# LOC542529 (40S ribosomal protein S6) in Zea mays

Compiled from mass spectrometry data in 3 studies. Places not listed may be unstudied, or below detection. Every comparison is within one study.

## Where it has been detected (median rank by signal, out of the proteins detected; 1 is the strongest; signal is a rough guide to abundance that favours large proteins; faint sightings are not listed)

root (Zea mays with Herbaspirillum seropedicae) [no. 210 of 1000 (1 study)]
leaf (Zea mays with Bipolaris maydis) [no. 250 of 680 (1 study)]
leaf [no. 670 of 1700 (1 study)]

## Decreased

roots of maize seedlings (var. Dekalb 7815) grown in CaCl2 solution | Herbaspirillum seropedicae HRC54 inoculation vs uninoculated | 1.6-fold (n=3)